== CELE_R08E3.2, Uncharacterized protein in Caenorhabditis elegans ==

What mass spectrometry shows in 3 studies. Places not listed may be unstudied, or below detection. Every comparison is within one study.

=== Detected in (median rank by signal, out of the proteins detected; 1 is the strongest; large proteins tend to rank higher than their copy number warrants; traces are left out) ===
- whole body; #3400 of 4900 (2 studies, 3300 to 3500)

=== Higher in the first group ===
- whole L1 larvae of Caenorhabditis elegans (wild type N2); UV-B (60 mJ/cm2, 6 h) vs mock treatment: 2.2x (n=5)
- whole L1 larvae of Caenorhabditis elegans lin-52(n771) mutants; UV-B (60 mJ/cm2, 6 h) vs mock treatment: 1.9x (n=5)
- whole adult C. elegans worms; daf-2(e1370) vs wild type, both at day 15 of adulthood: 3.4x (n=4)